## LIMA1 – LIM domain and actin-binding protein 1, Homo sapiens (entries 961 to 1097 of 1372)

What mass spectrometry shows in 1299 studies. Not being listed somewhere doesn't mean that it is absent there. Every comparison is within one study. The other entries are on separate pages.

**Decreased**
human bone marrow-derived mesenchymal stromal cells expanded in culture; adipogenic differentiation (14 days) vs undifferentiated: 2.4-fold (n=5)
human C3A hepatocellular carcinoma cells; 3D culture vs 2D culture: 1.6-fold (n=3)
chronically stimulated human primary CD8+ T cells expanded in culture; TWS119 (7 µmol/L) vs DMSO: 1.7-fold (n=3)
human cerebral organoids derived from stem cells; day 25 vs day 0 of differentiation: 1.6-fold (n=4)
human cerebral organoids derived from stem cells; day 43 vs day 0 of differentiation: 1.5-fold (n=4)
human cerebral organoids derived from stem cells; day 70 vs day 0 of differentiation: 1.4-fold (n=4)
human cerebral organoids derived from stem cells; day 120 vs day 0 of differentiation: 1.4-fold (n=4)
extracellular vesicles isolated from the interstitium of human colon tissue; colon tumour vs non-tumour mucosa: 4.9-fold (n=10)
colon mucosa from surgical resections of humans; inflamed Crohn's disease vs non-IBD control: 1.8-fold (n=8)
colorectal carcinoma tissue vs colorectal adenoma tissue; colorectal cancer vs adenoma: 1.9-fold (n=30)
10-week cortical organoids differentiated from human induced pluripotent stem cells vs human induced pluripotent stem cells (UCLiOO017-A-1 line); cortical organoids (IDMA medium) vs undifferentiated iPSCs: 2.2-fold (n=3)
10-week cortical organoids differentiated from human induced pluripotent stem cells vs human induced pluripotent stem cells (UCLiOO017-A-1 line); cortical organoids (BrainPhys medium) vs undifferentiated iPSCs: 9-fold (n=3)
cultured human cells (FamC set); Torin plus CK2 inhibitor vs Torin alone: 1.3-fold (n=4)
human neural stem cells differentiated in culture for 14 days vs human neural stem cells in culture; 14 days of differentiation (PBS) vs undifferentiated: 2.2-fold (n=3)
human neocortex-derived neuroepithelial stem cell cultures; 30 days of differentiation vs undifferentiated stem cells: 3.4-fold (n=3)
human neocortex-derived neuroepithelial stem cell cultures; 60 days of differentiation vs undifferentiated stem cells: 5-fold (n=3)
human neocortex-derived neuroepithelial stem cell cultures; 90 days of differentiation vs undifferentiated stem cells: 3.6-fold (n=3)
human neocortex-derived neuroepithelial stem cell cultures; 120 days of differentiation vs undifferentiated stem cells: 1.9-fold (n=2)
laser-microdissected epithelial cells from human fallopian tube lesions and high-grade serous carcinoma; STIL vs FOXJ1-negative epithelium: 2.3-fold (n=8)
laser-microdissected epithelial cells from human fallopian tube lesions and high-grade serous carcinoma; invasive carcinoma vs FOXJ1-negative epithelium: 2.7-fold (n=6)
culture medium of human HaCaT keratinocytes; V8 protease (24 h) vs vehicle control: 6.4-fold (n=5)
human HCC827 lung adenocarcinoma cells; gefitinib-resistant HCC827/GR vs parental HCC827: 1.7-fold (n=3)
human HCT116 colorectal cancer cells; CSC-enriched spheroids in serum-free 3D culture vs adherent parental cells in serum-containing medium: 2.3-fold (n=3)
human HEK293T cells; miR-34a vs negative control siRNA: 1.4-fold (n=5)
human HEK293T cells; MG132 vs DMSO in complete medium: 1.9-fold (n=4)
human HEK293T cells; MG132 vs DMSO in cysteine-free medium: 1.6-fold (n=4)
human iPSC-derived NGN2-induced glial-free excitatory neurons (igNeurons) differentiated from iPSCs; day 15 vs day 9 of differentiation: 1.9-fold (n=3)
human iPSC-derived NGN2-induced glial-free excitatory neurons (igNeurons) differentiated from iPSCs; day 21 vs day 15 of differentiation: 3.4-fold (n=3)
human iPSC-derived NGN2-induced glial-free excitatory neurons (igNeurons) differentiated from iPSCs; day 40 neurons vs undifferentiated iPSCs: quantified only in iPSC day 0 (n=3)
human iPSC-derived cells carrying doxycycline-inducible NGN2, cultured feeder-free; day 14 of neuronal induction vs undifferentiated iPSCs: 2.3-fold (n=3)
human induced pluripotent stem cells 201B7 vs human dermal fibroblasts HDF1388 in culture; iPSC 201B7 vs parental dermal fibroblasts: 22-fold (n=3)
human iPSC-derived cardiomyocytes; day 60 vs day 5 of maturation, cTnC D65A mutant: 6.5-fold (n=3)
human KOLF2.1J iPSCs differentiated into neurons in culture; day 21 of neuronal differentiation vs undifferentiated iPSCs: 1.5-fold (n=5)
human KOLF2.1J iPSCs differentiated into neurons in culture; day 28 of neuronal differentiation vs undifferentiated iPSCs: 2.3-fold (n=5)
human JMSU1 bladder cancer cells; erdafitinib-resistant vs parental: 2.7-fold (n=3)
human K029A melanoma cells; pitavastatin (24 h) vs DMSO, in BRAF-inhibitor resistant cells: 1.4-fold (n=3)
human K029A melanoma cells; chronic BRAF-inhibitor resistant vs parental, both DMSO-treated: 3.7-fold (n=3)
chronically BRAF-inhibitor adapted human K029A melanoma cells; pitavastatin (24 h) vs DMSO, in LacZ-expressing cells: 1.5-fold (n=3)
lysosomes isolated by Lyso-IP from human K562 CRISPRi cells (total lysosomal extract); ATP6V1E1 knockdown vs non-targeting control: 1.9-fold (n=3)
immortalized human KM155C25 skeletal muscle satellite cells; differentiation day 4 (96 h) vs proliferating myoblasts (day -1): 1.4-fold (n=3)
fresh-frozen tumour tissue from patients with liver or bile duct cancers; hepatocellular carcinoma vs intrahepatic cholangiocarcinoma on normal liver: 4-fold (n=6)
formalin-fixed paraffin-embedded liver tissue from patients with hepatocellular carcinoma; lymphocyte-rich hepatocellular carcinoma vs adjacent normal tissue: 2.7-fold (n=13)
human LNCaP prostate cancer cells vs human RWPE-1 benign prostate epithelial cells; LNCaP prostate cancer cells vs benign RWPE-1 cells, both in MEM: 3-fold (n=3)
WHO grade I meningioma tumour tissue from patients; formalin-fixed paraffin-embedded vs fresh frozen preservation: 1.6-fold (n=8)
human MIA PaCa-2 pancreatic cancer cells; JPH203 plus MK-2206 vs JPH203 alone: 1.4-fold (n=3)
human MOLM-14 acute myeloid leukemia cells; 100 nM crenolanib vs DMSO control: 1.6-fold (n=3)
human MOLM-14 acute myeloid leukemia cells; crenolanib plus HPI-1 combination vs DMSO control: 1.4-fold (n=3)
monocyte-derived myeloid cells from healthy human blood donors; CAF-induced MDSC vs immature dendritic cells: 2.2-fold (n=3)
primary human myotubes differentiated in culture from skeletal muscle myoblasts in serum-free medium; IGF1 supplementation vs none, day 7 of differentiation: 1.5-fold (n=4)
primary human myotubes differentiated in culture from skeletal muscle myoblasts in serum-free medium; IGF1 supplementation vs none, day 8 of differentiation: 1.5-fold (n=4)
primary human myotubes differentiated in culture from skeletal muscle myoblasts in serum-free medium; day 10 vs day 1 of differentiation, without IGF1: 1.7-fold (n=4)
primary human myotubes differentiated in culture from skeletal muscle myoblasts in serum-free medium; day 10 vs day 1 of differentiation, with IGF1: 2.4-fold (n=4)
3D neural stem cell spheroids derived from human SBAD2 iPSCs by neural induction vs human SBAD2 induced pluripotent stem cells; day 21 neural stem cells vs day 0 iPSCs: 1.9-fold (n=5)
human pancreatic ductal adenocarcinoma cells; sotorasib plus JWJ-01-306 vs sotorasib alone (5 days): 1.6-fold (n=3)
human PC3 prostate cancer cells vs human RWPE-1 benign prostate epithelial cells; PC3 prostate cancer cells vs benign RWPE-1 cells, both in MEM: 1.6-fold (n=3)
human ReNcell neural stem cells differentiated into neurons; day 18 vs day 0 of neuronal induction, 3D culture: 1.4-fold (n=2)
human SH-SY5Y neuroblastoma cells; differentiated vs undifferentiated, wild type: 1.9-fold (n=3)
human SH-SY5Y neuroblastoma cells; retinoic acid then retinoic acid plus TPA in 10% FBS for 6 days vs undifferentiated: 1.8-fold (n=3)
human SH-SY5Y neuroblastoma cells; retinoic acid then retinoic acid plus TPA in 3% FBS for 6 days vs undifferentiated: 2.2-fold (n=3)
full-thickness skin biopsies from leg wounds of healthy older adults; 2 days after wounding vs 1 day after wounding: 1.4-fold (n=14)
human T-5H-FC#1 myxoid liposarcoma model cells transduced with lentiviral shRNA, grown as adherent monolayer cultures; GPX1 shRNA knockdown vs non-targeting control shRNA: 2.2-fold (n=3)
PMA-differentiated human THP-1 macrophages; MVA infection (12 h) vs mock-infected (12 h): 1.4-fold (n=2)
PMA-differentiated human THP-1 macrophages; MVA infection with cytosine arabinoside (12 h) vs mock-infected (12 h): 1.4-fold (n=2)
human U251 glioblastoma cells; 10 µM L41 (72 h) vs untreated: 1.7-fold (n=3)
human U937 promonocytic cells; prostratin vs untreated: 1.6-fold (n=3)
human U937 promonocytic cells; DON vs untreated: 1.4-fold (n=3)
human U937 promonocytic cells; DON plus prostratin vs untreated: 1.6-fold (n=3)

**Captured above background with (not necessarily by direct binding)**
anti-FLAG pull-downs from human cultured cells; COX4-Flag pull-down vs COA7 knockout control: 7.7-fold (n=3)
streptavidin pull-downs of biotinylated proteins from human Flp-In T-REx 293 cells expressing FLAG-TurboID constructs; FLAG-TurboID-UPF1 vs FLAG-TurboID alone, in wild-type cells: quantified only in UPF1 WT (n=3)
streptavidin pull-downs of biotinylated proteins from human Flp-In T-REx 293 cells expressing FLAG-TurboID constructs; FLAG-TurboID-UPF1 vs FLAG-TurboID alone, in SMG7 knockout cells: quantified only in UPF1 SMG7 KO (n=3)
anti-FLAG pull-downs from human HEK Flp-In T-REx 293 cells; N-terminally FLAG-HA-tagged FAM98A pull-down vs parental cells without construct: 2.4-fold (n=3)
lncRNA RAP-MS pull-downs from human foreskin fibroblasts lytically infected with HCMV Toledo; RNA1.2 sense probe vs antisense probe: quantified only in RNA1.2 sense (n=2)
biotinylated DNA pull-downs from nuclear extracts of human glioblastoma stem cells; IQGAP3 promoter region 1 DNA pull-down vs control pull-down: 8.3-fold (n=2)
biotinylated DNA pull-downs from nuclear extracts of human glioblastoma stem cells; IQGAP3 promoter region 2 DNA pull-down vs control pull-down: 7.9-fold (n=2)
anti-FLAG pull-downs from human HCT116 cells; FLAG-BGRL pull-down vs empty vector: 2.5-fold (n=6)
streptavidin pull-downs from human HCT116 cells; RPN11-tag pull-down vs untagged wild-type control, both crosslinked: 3.3-fold (n=2)
streptavidin pull-downs of biotinylated proteins from human HEK293 cells; APEX2-CFTR WT pull-down vs non-transfected cells: quantified only in APEX2-CFTR WT (n=3)
streptavidin pull-downs of APEX-ABCC4 proximity labeling in ABCC4-knockout HEK293 cells; APEX-ABCC4 vs knockout cells without APEX construct, DMSO-treated: quantified only in ABCC4 DMSO (n=2)
anti-FLAG pull-downs from human HEK-293 cells; MAGOH-Δ37 pull-down vs anti-FLAG control: 2.6-fold (n=3)
acyl-biotin exchange streptavidin pull-downs from human HEK293 cells; hydroxylamine-treated (S-palmitoylated protein enrichment) vs no hydroxylamine control: quantified only in hydroxylamine (n=4)
antibody-guided proximity-labeling pull-downs from human HEK293T cells; anti-SSBP1 antibody vs control IgG: quantified only in SSBP1 antibody (n=3)
human 293T cells expressing APEX2 alone or APEX2-tagged ER exit site components; APEX2-SEC12 vs APEX2 alone, in parental cells: 2.4-fold (n=4)
human 293T cells expressing APEX2 alone or APEX2-tagged ER exit site components; APEX2-SEC13 vs APEX2 alone, in parental cells: 4.9-fold (n=4)
human 293T cells expressing APEX2 alone or APEX2-tagged ER exit site components; APEX2-SEC12 vs APEX2 alone, in TECPR2 mutant cells: 4.3-fold (n=4)
human 293T cells expressing APEX2 alone or APEX2-tagged ER exit site components; APEX2-SEC13 vs APEX2 alone, in TECPR2 mutant cells: 7.5-fold (n=4); this study has 5 more such comparisons
anti-GFP pull-downs from human HEK293T cells transiently expressing split-Venus fragments; FAM134C homodimer pull-down vs Venus fragments alone: quantified only in FAM134C homodimer (n=3)
anti-FLAG pull-downs from human HEK293T cells; induced MC089-FLAG pull-down vs empty vector pull-down: 4.6-fold (n=4)
anti-Flag pull-downs from human HEK293T cells; Flag-p62 pull-down vs empty vector pull-down: quantified only in Flag-p62 (n=3)
Strep-Tactin pull-downs from human HEK293T cells; AKAP2 pull-down vs empty vector pull-down: quantified only in AKAP2 bait (n=3)
anti-FLAG pull-downs from human HEK293T cells expressing dCas9 and a CXCR4-targeting gRNA; MCP-BEL1-VP16x2 pull-down vs unfused MCP pull-down: quantified only in BEL1-VP16x2 (n=4)
anti-FLAG pull-downs from human HEK293T cells expressing dCas9 and a CXCR4-targeting gRNA; MCP-VP16x2-BEL1 pull-down vs unfused MCP pull-down: quantified only in VP16x2-BEL1 (n=4)
anti-FLAG pull-downs from human HEK293T cells expressing dCas9 and a CXCR4-targeting gRNA; MCP-E1A-HSF1-MLLx3 pull-down vs unfused MCP pull-down: quantified only in E1A-HSF1-MLLx3 (n=4)
anti-FLAG pull-downs from human HEK293T cells expressing dCas9 and a CXCR4-targeting gRNA; MCP-VIRF2-ICP4-11-MLLx3 pull-down vs unfused MCP pull-down: quantified only in VIRF2-ICP4-MLLx3 (n=4)
anti-FLAG pull-downs from human HKE3 cells; FLAG-BGRL pull-down vs empty vector: 3.2-fold (n=8)
anti-AAK1 immunoprecipitates from human hTERT RPE1 cells; anti-AAK1 IP from wild-type vs AAK1 knockout cells: 24-fold (n=4)
anti-MPO immunoprecipitates from nuclei of human umbilical vein endothelial cells (HUVEC); anti-MPO pull-down after 1 ug/ml MPO for 8 h vs anti-MPO pull-down from untreated cells: quantified only in MPO 8 h (n=3)
RIME pull-downs from human MCF7 cells; anti-ER pull-down vs rabbit IgG, both DMSO-treated: quantified only in ER DMSO (n=4)
avidin pull-downs of biotinylated proteins from human MDA-MB-231 breast cancer cells stably expressing BirA* fusions, grown on gelatin with biotin; DeltaPX-Tks5-BirA* pull-down vs BirA* alone pull-down: 2.8-fold (n=2)
human Group 3 medulloblastoma cells; NDP52 IP vs control IP, both irradiated: 9.2-fold (n=3)
streptavidin pull-downs of biotinylated proteins from human MRC-5/hTERT lung fibroblasts expressing TurboID fusions; IFNAR2-TurboID vs Lyn11-GFP-TurboID, no IFN-α2: 28-fold (n=3)
anti-MFN2 immunoprecipitations from human MShef11 embryonic stem cells vs anti-IgG control immunoprecipitations from human MShef11 embryonic stem cells; MFN2 pull-down vs IgG control pull-down, in wild-type cells: 2.5-fold (n=3)
streptavidin pull-downs from human SH-SY5Y cells stably expressing myc-APEX2-CCNF; APEX2-CCNF biotinylation with biotin-phenol vs without biotin-phenol: quantified only in with biotin-phenol (n=3)
anti-HA pull-downs from human SH-SY5Y neuroblastoma cell lysates; HA-Ub-PA probe pull-down vs no-probe control: 2.6-fold (n=2)
pull-downs from human primary CD4+ T cells differentiated in culture into Th17 cells; anti-phospho-STAT3 (Y705) pull-down vs IgG control pull-down, scrambled siRNA: 29-fold (n=4)
anti-GFP pull-downs from human U2OS (FRT) cells expressing GFP-tagged proteins; GFP-PARP2 pull-down vs GFP alone, both UV-C irradiated: 2.4-fold (n=4)
anti-HA pull-downs of the chromatin fraction from human U2OS SPT6-AID cells; HA-RPB3 pull-down vs untagged control pull-down: quantified only in HA-RPB3 control (n=3)
streptavidin pull-downs of biotin-phenol-labeled proteins from human UW228 medulloblastoma cells expressing FRS2 fusions; FRS2-APEX2 pull-down vs FRS2-mNeonGreen no-APEX control, in serum-free medium: 2.6-fold (n=3)
pull-downs from lysates of BRCA1-corrected human UWB1.289 ovarian cancer cells; MXP probe pull-down vs DMSO beads: quantified only in Corrected MXP (n=2)
pull-downs from lysates of BRCA1-corrected human UWB1.289 ovarian cancer cells; MXP probe pull-down vs negative-control probe MXP-NC: quantified only in Corrected MXP (n=2)

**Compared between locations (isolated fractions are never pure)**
Homo sapiens A549 cells; late vs early endosomes, infected without amphotericin B: 3.7-fold lower (n=3)
Homo sapiens CD4+ T cells; nucleus vs cytosol, resting cells: 5.2-fold higher (n=3)
cortical brain tissue of healthy adult humans; isolated cerebral vessels vs bulk cortical tissue: 7.1-fold higher (n=4)
Homo sapiens cultured cells; nucleus vs cytoplasm in mock-infected cells: 33-fold higher (n=4)
Homo sapiens; cultured fibroblasts vs cultured keratinocytes: 8-fold lower (n=5)
Homo sapiens; fibroblasts vs embryonic stem cells: 1.9-fold higher (n=3)
laser-capture microdissected formalin-fixed lung tissue from humans; fibroblastic foci vs IPF alveoli: 2.4-fold higher (n=12)
Homo sapiens; fibroblasts vs iPSCs: 3.7-fold higher (n=3)
Homo sapiens; foreskin fibroblasts vs H9 embryonic stem cells: 3.8-fold higher (n=3)
Homo sapiens; foreskin fibroblasts vs HS980 embryonic stem cells: 3.3-fold higher (n=3)
Homo sapiens foreskin fibroblasts; nuclear vs cytoplasmic fraction, mock-infected: 22-fold higher (n=3)
Homo sapiens HBMEC/ciB cells; plasma membrane vs crude membrane in HBMEC/ciB cells: 1.6-fold higher (n=3)
Homo sapiens plasma membrane; HBMEC/ciB vs hCMEC/D3 plasma membrane: 1.8-fold lower (n=3)
Homo sapiens hCMEC/D3 cells; plasma membrane vs crude membrane in hCMEC/D3 cells: 1.5-fold higher (n=3)
Homo sapiens HEK293F cells; nuclear fraction vs cytoplasmic fraction: 5.1-fold higher (n=4)
human HEK293T cells expressing cleavable epitope-tagged REEP5; microsomes vs cell lysate: 3.8-fold higher (n=3)
human HEK293T cells expressing cleavable epitope-tagged SEC61b; microsomes vs cell lysate: 1.9-fold higher (n=3)
Homo sapiens; hepatic stellate cells vs hepatocytes: 17-fold higher (n=3)
Homo sapiens; HT-29 cells vs iPSCs: 4-fold higher (n=3)
Homo sapiens; Huh-7 Lunet hepatoma cells vs HEK293 cells: 1.7-fold lower (n=4)
Homo sapiens iPSC-derived cortical neurons; neurites vs somata, wild-type ZNF804A: 2.7-fold higher (n=5)
Homo sapiens; KURAMOCHI vs OVSAHO cells: 2.6-fold higher (n=6)
Homo sapiens; KURAMOCHI vs NIHOVCAR3 cells: 1.5-fold higher (n=6)
Homo sapiens; KURAMOCHI vs CAOV3 cells: 2.4-fold lower (n=6)
Homo sapiens; liver sinusoidal endothelial cells vs hepatocytes: 3.8-fold higher (n=3)
extracellular vesicles from human MDA-MB-231 breast cancer cells; MoVes vs small EVs: 1.7-fold higher (n=3)
human neural stem cells; nucleus vs whole cell input: 2.7-fold higher (n=4)
human neural stem cells; nucleus vs cytosol: 3-fold higher (n=4)